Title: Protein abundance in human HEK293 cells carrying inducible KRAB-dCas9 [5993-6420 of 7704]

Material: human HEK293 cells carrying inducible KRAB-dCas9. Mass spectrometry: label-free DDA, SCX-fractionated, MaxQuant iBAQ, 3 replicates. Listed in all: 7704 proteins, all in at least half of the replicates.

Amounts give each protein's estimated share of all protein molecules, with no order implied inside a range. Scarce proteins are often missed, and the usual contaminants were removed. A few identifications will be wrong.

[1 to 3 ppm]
- ATP-binding cassette sub-family B member 6 (ABCB6)
- Alpha/beta hydrolase domain-containing protein 17B (ABHD17B)
- Monoacylglycerol lipase ABHD6 (ABHD6)
- Lysophosphatidic acid phosphatase type 6 (ACP6)
- Acetyl-coenzyme A synthetase 2-like, mitochondrial (ACSS1)
- Beta-actin-like protein 2 (ACTBL2)
- Arf-GAP domain and FG repeat-containing protein 2 (AGFG2)
- A-kinase anchor protein 13 (AKAP13)
- Akirin-2 (AKIRIN2)
- RAC-gamma serine/threonine-protein kinase (AKT3)
- Dol-P-Glc:Glc(2)Man(9)GlcNAc(2)-PP-Dol alpha-1,2-glucosyltransferase (ALG10B/ALG10)
- Dol-P-Man:Man(5)GlcNAc(2)-PP-Dol alpha-1,3-mannosyltransferase (ALG3)
- Probable RNA/DNA demethylase ALKBH6 (ALKBH6)
- Alkaline phosphatase, tissue-nonspecific isozyme (ALPL)
- Alpha-methylacyl-CoA racemase (AMACR)
- Activating molecule in BECN1-regulated autophagy protein 1 (AMBRA1)
- Ankyrin repeat domain-containing protein 39 (ANKRD39)
- Anoctamin-6 (ANO6)
- AP-5 complex subunit sigma-1 (AP5S1)
- AP-5 complex subunit zeta-1 (AP5Z1)
- Amyloid-beta A4 precursor protein-binding family A member 2 (APBA2)
- Amyloid beta precursor protein binding family B member 2 (APBB2)
- DCC-interacting protein 13-beta (APPL2)
- Cotranscriptional regulator ARB2A (ARB2A)
- Rho GTPase-activating protein 19 (ARHGAP19)
- Arylsulfatase B (ARSB)
- Splicing regulator ARVCF (ARVCF)
- Cyclic AMP-dependent transcription factor ATF-2 (ATF2)
- Autophagy-related protein 2 homolog A (ATG2A)
- Mitochondrial inner membrane protease ATP23 homolog (ATP23)
- Serine/threonine-protein kinase ATR (ATR)
- Transcriptional regulator ATRX (ATRX)
- Ataxin-1-like (ATXN1L)
- Ataxin-7-like protein 3 (ATXN7L3)
- Transcription regulator protein BACH1 (BACH1)
- HMG box transcription factor BBX (BBX)
- BCL11 transcription factor A (BCL11A)
- BCL2/adenovirus E1B 19 kDa protein-interacting protein 3 (BNIP3)
- Serine/threonine-protein kinase B-raf (BRAF)
- BTB/POZ domain-containing protein 1 (BTBD1)
- Butyrophilin subfamily 2 member A1 (BTN2A1)
- BUD13 homolog (BUD13)
- Uncharacterized protein C15orf39 (C15orf39)
- Uncharacterized protein C5orf34 (C5orf34)
- Splicing factor Cactin (CACTIN)
- Calbindin (CALB1)
- Calcium/calmodulin-dependent protein kinase kinase 2 (CAMKK2)
- Soluble calcium-activated nucleotidase 1 (CANT1)
- Calpain-7 (CAPN7)
- Caspase-10 (CASP10)
- Coiled-coil domain-containing protein 71L (CCDC71L)
- Coiled-coil domain-containing protein 82 (CCDC82)
- Coiled-coil domain-containing protein 93 (CCDC93)
- Coiled-coil alpha-helical rod protein 1 (CCHCR1)
- Cerebral cavernous malformations 2 protein (CCM2)
- G1/S-specific cyclin-E2 (CCNE2)
- Cyclin-Q (CCNQ)
- Cyclin-T2 (CCNT2)
- Cadherin-1 (CDH1)
- Major centromere autoantigen B (CENPB)
- Centromere protein X (CENPX)
- Centrosomal protein of 290 kDa (CEP290)
- Centrosomal protein of 76 kDa (CEP76)
- Centrosomal protein of 78 kDa (CEP78)
- Cilia- and flagella-associated protein 97 (CFAP97)
- Rab proteins geranylgeranyltransferase component A 1 (CHM)
- CBY1-interacting BAR domain-containing protein 1 (CIBAR1)
- CLK4-associating serine/arginine rich protein (CLASRP)
- H(+)/Cl(-) exchange transporter 3 (CLCN3)
- C-Maf-inducing protein (CMIP)
- Metal transporter CNNM2 (CNNM2)
- CCR4-NOT transcription complex subunit 6-like (CNOT6L)
- Conserved oligomeric Golgi complex subunit 2 (COG2)
- Cytochrome c oxidase assembly protein COX18, mitochondrial (COX18)
- Cytoplasmic polyadenylation element-binding protein 4 (CPEB4)
- Protein disulfide isomerase CRELD1 (CRELD1)
- Cysteine-rich protein 2 (CRIP2)
- Dihydropyrimidinase-related protein 1 (CRMP1)
- Cryptochrome-1 (CRY1)
- Ubiquitin carboxyl-terminal hydrolase CYLD (CYLD)
- Cytochrome P450 20A1 (CYP20A1)
- Disabled homolog 2 (DAB2)
- Dystroglycan 1 (DAG1)
- Diacylglycerol lipase-beta (DAGLB)
- DDB1- and CUL4-associated factor 11 (DCAF11)
- DDB1- and CUL4-associated factor 12 (DCAF12)
- DDB1- and CUL4-associated factor 5 (DCAF5)
- Discoidin, CUB and LCCL domain-containing protein 1 (DCBLD1)
- Peroxisomal 2,4-dienoyl-CoA reductase [(3E)-enoyl-CoA-producing] (DECR2)
- Protein DENND6A (DENND6A)
- Decreased expression in renal and prostate cancer protein (DERPC)
- Diacylglycerol kinase zeta (DGKZ)
- Disks large-associated protein 4 (DLGAP4)
- Dedicator of cytokinesis protein 10 (DOCK10)
- Docking protein 1 (DOK1)
- tRNA-uridine aminocarboxypropyltransferase 2 (DTWD2)
- Segment polarity protein dishevelled homolog DVL-1 (DVL1/DVL1P1)
- Cytoplasmic dynein 2 intermediate chain 2 (DYNC2I2)
- Cilium assembly protein DZIP1 (DZIP1)
- Protein-lysine N-methyltransferase EEF2KMT (EEF2KMT/FAM86B2/FAM86B1)
- Echinoderm microtubule-associated protein-like 1 (EML1)
- Cytosolic endo-beta-N-acetylglucosaminidase (ENGASE)
- Beta-enolase (ENO3)
- Glutamyl aminopeptidase (ENPEP)
- EGF domain-specific O-linked N-acetylglucosamine transferase (EOGT)
- DNA excision repair protein ERCC-5 (ERCC5)
- DNA excision repair protein ERCC-6 (ERCC6)
- DNA excision repair protein ERCC-8 (ERCC8)
- Serine/threonine-protein kinase/endoribonuclease IRE1 (ERN1)
- Acyl-CoA 6-desaturase (FADS2)
- Fatty acid desaturase 3 (FADS3)
- Protein FAM177A1 (FAM177A1)
- Protein FAM193B (FAM193B)
- Protein FAM234A (FAM234A)
- Fanconi anemia group A protein (FANCA)
- FERM, ARHGEF and pleckstrin domain-containing protein 1 (FARP1)
- FAST kinase domain-containing protein 1, mitochondrial (FASTKD1)
- FAST kinase domain-containing protein 3, mitochondrial (FASTKD3)
- Fibrosin-1-like protein (FBRSL1)
- F-box/LRR-repeat protein 3 (FBXL3)
- F-box only protein 11 (FBXO11)
- F-box only protein 42 (FBXO42)
- F-box only protein 44 (FBXO44)
- F-BAR and double SH3 domains protein 1 (FCHSD1)
- Protein fem-1 homolog A (FEM1A)
- FHF complex subunit HOOK-interacting protein 1B (FHIP1B)
- FHF complex subunit HOOK-interacting protein 2B (FHIP2B)
- Polyphosphoinositide phosphatase (FIG4)
- FIGNL1-interacting regulator of recombination and mitosis (FIRRM)
- Forkhead box protein L2 (FOXL2)
- N-acetylgalactosamine-6-sulfatase (GALNS)
- Polypeptide N-acetylgalactosaminyltransferase 1 (GALNT1)
- GRB10-interacting GYF protein 1 (GIGYF1)
- G kinase-anchoring protein 1 (GKAP1)
- Guanine nucleotide-binding protein G(o) subunit alpha (GNAO1)
- Guanine nucleotide-binding protein G(I)/G(S)/G(O) subunit gamma-2 (GNG2)
- Protein GOLM2 (GOLM2)
- RAB6-interacting golgin (GORAB)
- Glycerol-3-phosphate acyltransferase 3 (GPAT3)
- G patch domain-containing protein 1 (GPATCH1)
- G patch domain-containing protein 2-like (GPATCH2L)
- Neuronal membrane glycoprotein M6-b (GPM6B)
- Integral membrane protein GPR180 (GPR180)
- Protein Aster-B (GRAMD1B)
- Eukaryotic peptide chain release factor GTP-binding subunit ERF3B (GSPT2)
- tRNA-queuosine alpha-mannosyltransferase (GTDC1)
- Homocysteine-responsive endoplasmic reticulum-resident ubiquitin-like domain member 2 protein (HERPUD2)
- HMG domain-containing protein 4 (HMGXB4)
- Homer protein homolog 2 (HOMER2)
- Homer protein homolog 3 (HOMER3)
- Homeobox and leucine zipper protein Homez (HOMEZ)
- 4-hydroxyphenylpyruvate dioxygenase-like protein (HPDL)
- Little elongation complex subunit 2 (ICE2)
- Intraflagellar transport protein 57 homolog (IFT57)
- Zinc finger protein Pegasus (IKZF5)
- Chromatin-remodeling ATPase INO80 (INO80)
- Integrator complex subunit 15 (INTS15)
- Insulin gene enhancer protein ISL-2 (ISL2)
- Integrin alpha-5 (ITGA5)
- Inositol 1,4,5-trisphosphate receptor-interacting protein (ITPRIP)
- Lysine-specific histone demethylase 2 (KDM1B)
- Bifunctional peptidase and arginyl-hydroxylase JMJD5 (KDM8)
- Ketohexokinase (KHK)
- Kinesin-like protein KIF13B (KIF13B)
- Kinesin-like protein KIF21B (KIF21B)
- Kinesin heavy chain isoform 5C (KIF5C)
- Kelch-like protein 36 (KLHL36)
- Kelch-like protein 42 (KLHL42)
- Histone-lysine N-methyltransferase 2C (KMT2C)
- Histone-lysine N-methyltransferase 2D (KMT2D)
- Lymphoid enhancer-binding factor 1 (LEF1)
- Lipoyl synthase, mitochondrial (LIAS)
- Protein lin-54 homolog (LIN54)
- Hormone-sensitive lipase (LIPE)
- Limb region 1 protein homolog (LMBR1)
- LIM and cysteine-rich domains protein 1 (LMCD1)
- C2H2-type domain-containing protein (LOC728743)
- Leucine-rich repeat protein 1 (LRR1)
- Volume-regulated anion channel subunit LRRC8C (LRRC8C)
- Lipolysis-stimulated lipoprotein receptor (LSR)
- Macoilin (MACO1)
- Membrane-associated guanylate kinase, WW and PDZ domain-containing protein 1 (MAGI1)
- Membrane-associated guanylate kinase, WW and PDZ domain-containing protein 3 (MAGI3)
- Glycoprotein endo-alpha-1,2-mannosidase-like protein (MANEAL)
- Microtubule-associated protein 1A (MAP1A)
- Mitogen-activated protein kinase kinase kinase 21 (MAP3K21)
- Mitogen-activated protein kinase kinase kinase 3 (MAP3K3)
- Mitogen-activated protein kinase 7 (MAPK7)
- E3 ubiquitin-protein ligase MARCHF6 (MARCHF6)
- Microtubule-associated serine/threonine-protein kinase 2 (MAST2)
- Methyl-CpG-binding domain protein 4 (MBD4)
- MBT domain-containing protein 1 (MBTD1)
- Calcium uniporter regulatory subunit MCUb, mitochondrial (MCUB)
- Mediator of RNA polymerase II transcription subunit 11 (MED11)
- Mediator of RNA polymerase II transcription subunit 12 (MED12)
- Methionine aminopeptidase 1D, mitochondrial (METAP1D)
- Histidine protein methyltransferase 1 homolog (METTL18)
- Protein N-lysine methyltransferase METTL21A (METTL21A)
- tRNA N(3)-cytidine methyltransferase METTL8, mitochondrial (METTL8)
- Microfibril-associated glycoprotein 3 (MFAP3)
- Mitochondrial fission factor (MFF)
- Lactadherin (MFGE8)
- E3 ubiquitin-protein ligase MIB1 (MIB1)
- [F-actin]-monooxygenase MICAL1 (MICAL1)
- [F-actin]-monooxygenase MICAL3 (MICAL3)
- Mesoderm induction early response protein 3 (MIER3)
- MIT domain-containing protein 1 (MITD1)
- MAP kinase-interacting serine/threonine-protein kinase 1 (MKNK1)
- Motor neuron and pancreas homeobox protein 1 (MNX1)
- Motile sperm domain-containing protein 2 (MOSPD2)
- MPN domain-containing protein (MPND)
- Myocardin-related transcription factor A (MRTFA)
- Male-specific lethal 1 homolog (MSL1)
- Microtubule cross-linking factor 2 (MTCL2)
- Transcription termination factor 1, mitochondrial (MTERF1)
- Myotubularin-related protein 12 (MTMR12)
- Protein MTSS 2 (MTSS2)
- Mitochondrial ubiquitin ligase activator of NFKB 1 (MUL1)
- Structure-specific endonuclease subunit MUS81 (MUS81)
- Myeloid differentiation primary response protein MyD88 (MYD88)
- Unconventional myosin-IXa (MYO9A)
- Deubiquitinase MYSM1 (MYSM1)
- N-alpha-acetyltransferase 80 (NAA80)
- NBAS subunit of NRZ tethering complex (NBAS)
- Neutral cholesterol ester hydrolase 1 (NCEH1)
- Nuclear receptor coactivator 7 (NCOA7)
- Nuclear receptor corepressor 2 (NCOR2)
- Bifunctional heparan sulfate N-deacetylase/N-sulfotransferase 1 (NDST1)
- Arginine-hydroxylase NDUFAF5, mitochondrial (NDUFAF5)
- Nectin-3 (NECTIN3)
- Serine/threonine-protein kinase Nek4 (NEK4)
- Nestin (NES)
- NF-kappa-B inhibitor epsilon (NFKBIE)
- NF-kappa-B inhibitor-like protein 1 (NFKBIL1)
- Nischarin (NISCH)
- NACHT, LRR and PYD domains-containing protein 2 (NLRP2)
- Nucleoside diphosphate kinase, mitochondrial (NME4)
- Nicotinamide riboside kinase 1 (NMRK1)
- Nocturnin (NOCT)
- Neurogenic locus notch homolog protein 2 (NOTCH2)
- Nuclear receptor subfamily 2 group C member 1 (NR2C1)
- COUP transcription factor 1 (NR2F1)
- Nuclear receptor subfamily 2 group F member 6 (NR2F6)
- Nuclear receptor subfamily 6 group A member 1 (NR6A1)
- Uridine diphosphate glucose pyrophosphatase NUDT22 (NUDT22)
- FMR1-interacting protein NUFIP1 (NUFIP1)
- NTF2-related export protein 2 (NXT2)
- OTU domain-containing protein 3 (OTUD3)
- OTU domain-containing protein 5 (OTUD5)
- Prolyl 3-hydroxylase 2 (P3H2)
- Protein PALS1 (PALS1)
- Pannexin-1 (PANX1)
- Probable proline--tRNA ligase, mitochondrial (PARS2)
- Phenazine biosynthesis-like domain-containing protein (PBLD)
- Polycomb group RING finger protein 5 (PCGF5)
- [Pyruvate dehydrogenase (acetyl-transferring)] kinase isozyme 2, mitochondrial (PDK2)
- [Pyruvate dehydrogenase [acetyl-transferring]]-phosphatase 1, mitochondrial (PDP1)
- PDZ domain-containing protein 8 (PDZD8)
- PHD finger protein 21A (PHF21A)
- PHD and RING finger domain-containing protein 1 (PHRF1)
- Phosphatidylinositol 4-kinase type 2-beta (PI4K2B)
- Phosphatidylinositol 3-kinase regulatory subunit alpha (PIK3R1)
- Peroxisomal sarcosine oxidase (PIPOX)
- Plakophilin-2 (PKP2)
- Phospholipase A and acyltransferase 3 (PLAAT3)
- 1-phosphatidylinositol 4,5-bisphosphate phosphodiesterase beta-4 (PLCB4)
- 1-phosphatidylinositol 4,5-bisphosphate phosphodiesterase delta-1 (PLCD1)
- Pleckstrin homology domain-containing family F member 1 (PLEKHF1)
- Pleckstrin homology domain-containing family G member 3 (PLEKHG3)
- Pleckstrin homology domain-containing family M member 2 (PLEKHM2)
- Phospholipid phosphatase 3 (PLPP3)
- Paraneoplastic antigen-like protein 8A (PNMA8A)
- Patatin-like phospholipase domain-containing protein 2 (PNPLA2)
- Centrosomal protein POC5 (POC5)
- Nuclear envelope pore membrane protein POM 121C (POM121C)
- Liprin-alpha-3 (PPFIA3)
- Protein phosphatase 1D (PPM1D)
- Protein phosphatase 1 regulatory subunit 12C (PPP1R12C)
- Protein phosphatase 1 regulatory subunit 21 (PPP1R21)
- PR domain zinc finger protein 10 (PRDM10)
- PR domain zinc finger protein 2 (PRDM2)
- 5'-AMP-activated protein kinase catalytic subunit alpha-2 (PRKAA2)
- Serine/threonine-protein kinase D1 (PRKD1)
- PRKR-interacting protein 1 (PRKRIP1)
- Proline-rich protein 12 (PRR12)
- Protein PRR14L (PRR14L)
- Peroxiredoxin-like 2A (PRXL2A)
- Apoptosis-associated speck-like protein containing a CARD (PYCARD)
- Pyridine nucleotide-disulfide oxidoreductase domain-containing protein 1 (PYROXD1)
- Ras-related protein Rab-3B (RAB3B)
- Ras-related protein Rab-4B (RAB4B)
- Cell cycle checkpoint protein RAD17 (RAD17)
- DNA repair protein RAD51 homolog 2 (RAD51B)
- Ras-associating and dilute domain-containing protein (RADIL)
- Ras-associated and pleckstrin homology domains-containing protein 1 (RAPH1)
- Ras GTPase-activating protein 2 (RASA2)
- Ras association domain-containing protein 7 (RASSF7)
- RB1-inducible coiled-coil protein 1 (RB1CC1)
- Putative RNA-binding protein 15B (RBM15B)
- REST corepressor 2 (RCOR2)
- Retinol dehydrogenase 10 (RDH10)
- Refilin-B (RFLNB)
- Rho-related GTP-binding protein RhoF (RHOF)
- Receptor-interacting serine/threonine-protein kinase 2 (RIPK2)
- Zinc finger protein Rlf (RLF)
- E3 ubiquitin-protein ligase RNF4 (RNF4)
- E3 ubiquitin-protein ligase NRDP1 (RNF41)
- RUN domain-containing protein 3B (RUNDC3B)
- Runt-related transcription factor 1 (RUNX1)
- RWD domain-containing protein 2A (RWDD2A)
- Suppressor APC domain-containing protein 2 (SAPCD2)
- Protein salvador homolog 1 (SAV1)
- Myotubularin-related protein 13 (SBF2)
- Sec1 family domain-containing protein 2 (SCFD2)
- Schwannomin-interacting protein 1 (SCHIP1/IQCJ-SCHIP1)
- Semaphorin-6A (SEMA6A)
- Sestrin-1 (SESN1)
- Histone-lysine N-methyltransferase SETD2 (SETD2)
- Probable helicase senataxin (SETX)
- Secreted frizzled-related protein 1 (SFRP1)
- SH2B adapter protein 1 (SH2B1)
- SH3 domain-binding protein 5-like (SH3BP5L)
- SH3 domain-containing protein 19 (SH3D19)
- SHC SH2 domain-binding protein 1 (SHCBP1)
- Sialin (SLC17A5)
- MFS-type transporter SLC18B1 (SLC18B1)
- Sodium-dependent phosphate transporter 1 (SLC20A1)
- Mitochondrial 2-oxodicarboxylate carrier (SLC25A21)
- Solute carrier family 2, facilitated glucose transporter member 4 (SLC2A4)
- Proton-coupled zinc antiporter SLC30A5 (SLC30A5)
- Zinc transporter ZIP11 (SLC39A11)
- Metal cation symporter ZIP8 (SLC39A8)
- Choline transporter-like protein 2 (SLC44A2)
- Sodium bicarbonate cotransporter 3 (SLC4A7)
- Sodium/myo-inositol cotransporter (SLC5A3)
- Solute carrier family 66 member 2 (SLC66A2)
- Sodium/hydrogen exchanger 1 (SLC9A1)
- Mothers against decapentaplegic homolog 3 (SMAD3)
- SWI/SNF-related matrix-associated actin-dependent regulator of chromatin subfamily A member 2 (SMARCA2)
- E3 ubiquitin-protein ligase SMURF2 (SMURF2)
- U11/U12 small nuclear ribonucleoprotein 48 kDa protein (SNRNP48)
- Beta-1-syntrophin (SNTB1)
- Sorting nexin-33 (SNX33)
- Transcription factor Sp4 (SP4)
- Transcription factor Sp8 (SP8)
- Spermatogenesis-associated serine-rich protein 2 (SPATS2)
- SLIT-ROBO Rho GTPase-activating protein 1 (SRGAP1)
- Suppressor of tumorigenicity 7 protein (ST7)
- Stromal interaction molecule 2 (STIM2)
- Serine/threonine-protein kinase 11-interacting protein (STK11IP)
- Serine/threonine-protein kinase 17B (STK17B)
- Syntaxin-binding protein 5 (STXBP5)
- Suppressor of fused homolog (SUFU)
- Formylglycine-generating enzyme (SUMF1)
- Transcription factor SPT20 homolog (SUPT20H)
- Nesprin-1 (SYNE1)
- Synergin gamma (SYNRG)
- E3 ubiquitin-protein ligase synoviolin (SYVN1)
- TBC1 domain family member 5 (TBC1D5)
- TBC1 domain family member 7 (TBC1D7)
- TBC domain-containing protein kinase-like protein (TBCK)
- Transcription elongation factor A N-terminal and central domain-containing protein 2 (TCEANC2)
- Transcription factor 20 (TCF20)
- Transcription factor E2-alpha (TCF3)
- T-complex protein 11-like protein 1 (TCP11L1)
- Threonine synthase-like 1 (THNSL1)
- Metalloproteinase inhibitor 1 (TIMP1)
- TERF1-interacting nuclear factor 2 (TINF2)
- Complex I assembly factor TMEM126B, mitochondrial (TMEM126B)
- Transmembrane protein 186 (TMEM186)
- Membralin (TMEM259)
- Transmembrane protein 39A (TMEM39A)
- Trimethyllysine dioxygenase, mitochondrial (TMLHE)
- Thiol S-methyltransferase TMT1B (TMT1B)
- Tenascin (TNC)
- TNFAIP3-interacting protein 1 (TNIP1)
- TNFAIP3-interacting protein 2 (TNIP2)
- TOM1-like protein 2 (TOM1L2)
- Tonsoku-like protein (TONSL)
- DNA topoisomerase 3-alpha (TOP3A)
- Tumor protein p63-regulated gene 1-like protein (TPRG1L)
- Tumor necrosis factor receptor type 1-associated DEATH domain protein (TRADD)
- TNF receptor-associated factor 3 (TRAF3)
- TNF receptor-associated factor 4 (TRAF4)
- E3 ubiquitin-protein ligase TRAF7 (TRAF7)
- E3 ubiquitin-protein ligase TRIM41 (TRIM41)
- TSC22 domain family protein 4 (TSC22D4)
- Tetratricopeptide repeat protein 12 (TTC12)
- Tetratricopeptide repeat protein 17 (TTC17)
- Tetratricopeptide repeat protein 7B (TTC7B)
- Transcription termination factor 1 (TTF1)
- Alpha-tocopherol transfer protein-like (TTPAL)
- Tubulin beta-3 chain (TUBB3)
- Gamma-tubulin complex component 5 (TUBGCP5)
- Twinkle mtDNA helicase (TWNK)
- tRNA wybutosine-synthesizing protein 5 (TYW5)
- Ubinuclein-2 (UBN2)
- Ubiquitin-conjugating enzyme E2 variant 3 (UEVLD)
- E3 ubiquitin-protein ligase UHRF2 (UHRF2)
- BRCA1-A complex subunit RAP80 (UIMC1)
- UNC5C-like protein (UNC5CL)
- Protein unc-93 homolog B1 (UNC93B1)
- Vesicle transport protein USE1 (USE1)
- Ubiquitin carboxyl-terminal hydrolase 32 (USP32)
- UV radiation resistance-associated gene protein (UVRAG)
- Guanine nucleotide exchange factor VAV2 (VAV2)
- Villin-1 (VIL1)
- Intermembrane lipid transfer protein VPS13C (VPS13C)
- WAS/WASL-interacting protein family member 2 (WIPF2)
- WW domain-containing transcription regulator protein 1 (WWTR1)
- E3 SUMO-protein ligase ZBED1 (ZBED1)
- Zinc finger and BTB domain-containing protein 48 (ZBTB48)
- Zinc finger and BTB domain-containing protein 9 (ZBTB9)
- Zinc finger CCCH domain-containing protein 10 (ZC3H10)
- Zinc finger C4H2 domain-containing protein (ZC4H2)
- mRNA decay activator protein ZFP36L1 (ZFP36L1)
- Zinc finger protein 64 (ZFP64)
- Zinc finger matrin-type protein 5 (ZMAT5)
- Zinc finger MYM-type protein 1 (ZMYM1)
- Zinc finger protein 317 (ZNF317)
- Zinc finger protein 516 (ZNF516)
- Zinc finger protein 576 (ZNF576)
- Zinc finger protein 652 (ZNF652)
- Zinc finger protein 687 (ZNF687)
- Zinc finger protein 747 (ZNF747)
- Zinc finger protein 92 (ZNF92)
- U2 small nuclear ribonucleoprotein auxiliary factor 35 kDa subunit-related protein 2 (ZRSR2/ZRSR2P1)
- Zinc finger ZZ-type and EF-hand domain-containing protein 1 (ZZEF1)